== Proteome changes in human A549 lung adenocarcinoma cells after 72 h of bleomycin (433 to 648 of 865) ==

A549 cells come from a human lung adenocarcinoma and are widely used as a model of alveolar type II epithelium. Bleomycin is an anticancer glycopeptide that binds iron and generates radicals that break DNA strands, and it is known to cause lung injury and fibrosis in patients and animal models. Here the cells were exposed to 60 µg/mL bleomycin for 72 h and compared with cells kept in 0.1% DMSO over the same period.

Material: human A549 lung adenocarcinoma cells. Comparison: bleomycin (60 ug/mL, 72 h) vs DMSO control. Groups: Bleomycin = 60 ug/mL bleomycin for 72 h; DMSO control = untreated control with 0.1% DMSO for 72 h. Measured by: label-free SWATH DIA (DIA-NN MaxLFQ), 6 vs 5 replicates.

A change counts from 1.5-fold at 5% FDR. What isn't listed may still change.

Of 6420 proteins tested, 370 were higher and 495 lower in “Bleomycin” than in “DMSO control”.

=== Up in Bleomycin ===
PARP9: 1.7x; GPX1: 1.7x; TTC39A: 1.7x; CAV1: 1.7x; IRGQ: 1.7x; ACCS: 1.7x; MAP1B: 1.7x; MYO6: 1.7x; TTYH3: 1.7x; ISCU: 1.7x; HNMT: 1.7x; SLC12A9: 1.7x; SMTN: 1.7x; SLC38A7: 1.7x; PRSS23: 1.7x; APBB1: 1.7x; EPHA2: 1.7x; APOE: 1.7x; AKR1A1: 1.7x; CIB1: 1.7x.
PHYKPL: 1.7x; TRAM1: 1.7x; LRP1: 1.7x; CDK4: 1.7x; FRMD8: 1.7x; PRKAB2: 1.7x; CTSB: 1.7x; JAKMIP1: 1.6x; ADA: 1.6x; MKKS: 1.6x; CYB5R1: 1.6x; MYOF: 1.6x; MAVS: 1.6x; ULBP2: 1.6x; OPLAH: 1.6x; SLC29A3: 1.6x; RMDN2: 1.6x; SLC17A5: 1.6x; NMNAT1: 1.6x; GARIN1A: 1.6x.
CORO1B: 1.6x; ENPP4: 1.6x; CAVIN1: 1.6x; RHBDD3: 1.6x; ZNFX1: 1.6x; TBC1D22B: 1.6x; STX16: 1.6x; C4A: 1.6x; TPP1: 1.6x; DNAJC5: 1.6x; GALNT12: 1.6x; GNPDA1: 1.6x; PLPP1: 1.6x; TMBIM1: 1.6x; ATP6V0D1: 1.6x; RAI14: 1.6x; RWDD2B: 1.6x; MYH14: 1.6x; TOM1L2: 1.6x; CYFIP2: 1.6x.
TGM2: 1.6x; MGLL: 1.6x; BBS4: 1.6x; COL4A2: 1.6x; LETMD1: 1.6x; PRKAG1: 1.6x; LACTB2: 1.6x; PGPEP1: 1.6x; XPC: 1.6x; MXRA7: 1.6x; CAPN2: 1.6x; TAP1: 1.6x; AZIN1: 1.6x; ANKRD46: 1.6x; ITGB4: 1.6x; GJE1: 1.6x; PAX8: 1.6x; BCAS1: 1.6x; SFXN3: 1.6x; GBP2: 1.6x.
CASP10: 1.6x; NIBAN2: 1.6x; CRIP2: 1.6x; RNASEL: 1.6x; CCNT2: 1.6x; CEP170B: 1.6x; CCS: 1.6x; NDUFA4L2: 1.6x; PEX11B: 1.6x; NSF: 1.6x; ITPKC: 1.6x; DEPDC7: 1.6x; NPTXR: 1.6x; SDSL: 1.6x; TBC1D2: 1.6x; CMPK1: 1.6x; SFN: 1.6x; TNFAIP2: 1.6x; NAPRT: 1.6x; PSPH: 1.6x.
NEFL: 1.6x; DCUN1D3: 1.6x; LIMA1: 1.6x; FAM185A: 1.6x; SIRT2: 1.6x; CRELD1: 1.5x; RAB11A: 1.5x; PSAP: 1.5x.

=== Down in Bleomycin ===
PHF21A: 1.8x; WBP11: 1.8x; ORC5: 1.8x; ITGA1: 1.8x; CTCF: 1.8x; ZNF281: 1.8x; RIF1: 1.8x; APOBEC3B: 1.8x; STAG2: 1.8x; CA12: 1.8x; CHAMP1: 1.8x; ZBED1: 1.8x; RAD21: 1.8x; USP3: 1.8x; ZFP91: 1.8x; TGIF1: 1.8x; SMNDC1: 1.8x; PDS5A: 1.8x; TOP3A: 1.7x; IRF2BP1: 1.7x; THAP11: 1.7x; KDM2A: 1.7x; SAMD1: 1.7x; ASNS: 1.7x; YBX1: 1.7x; SQLE: 1.7x; CTH: 1.7x; RRM1: 1.7x; TTC33: 1.7x.
ZNF574: 1.7x; ZDHHC20: 1.7x; SLC1A4: 1.7x; CMSS1: 1.7x; SIN3A: 1.7x; DNAH9: 1.7x; SMCHD1: 1.7x; DDX39A: 1.7x; ELF2: 1.7x; FUS: 1.7x; RCOR1: 1.7x; ECT2: 1.7x; SLC1A5: 1.7x; HSD52: 1.7x; RB1: 1.7x; RNASE4: 1.7x; AAMDC: 1.7x; MMTAG2: 1.7x; DERPC: 1.7x; CHD1: 1.7x; ORC3: 1.7x; CHRAC1: 1.7x; CARHSP1: 1.7x; ARL6IP4: 1.7x; POLE: 1.7x; MPG: 1.7x; IGFBP3: 1.7x; RBBP7: 1.7x; NFRKB: 1.7x.
WRNIP1: 1.7x; ORC2: 1.7x; SLC6A6: 1.7x; NID2: 1.7x; SP1: 1.7x; DIS3L: 1.7x; BACC1: 1.7x; POLDIP3: 1.7x; LMNB1: 1.7x; NFIB: 1.7x; CEP78: 1.7x; FKBP5: 1.7x; PMS2: 1.7x; ELF1: 1.7x; TCF12: 1.7x; RFC1: 1.7x; IREB2: 1.7x; SUPT16H: 1.7x; SNRNP70: 1.7x; ARID2: 1.7x; L3MBTL2: 1.7x; TSR1: 1.7x; ZEB1: 1.7x; CRABP1: 1.7x; LOXL2: 1.7x; TSR2: 1.7x; HAUS8: 1.7x; SMARCA1: 1.7x; ETNK1: 1.7x.
CENPC: 1.7x; ATF7: 1.7x; FZD7: 1.7x; GABPA: 1.7x; LUC7L: 1.7x; BRD2: 1.7x; CDC73: 1.7x; RSRC1: 1.6x; RSBN1: 1.6x; HLTF: 1.6x; STMN1: 1.6x; CCDC117: 1.6x; SLC29A1: 1.6x; HAUS7: 1.6x; PTPRF: 1.6x; GMEB2: 1.6x; NDC1: 1.6x; STAG1: 1.6x; HNRNPAB: 1.6x; HPF1: 1.6x; MORC3: 1.6x.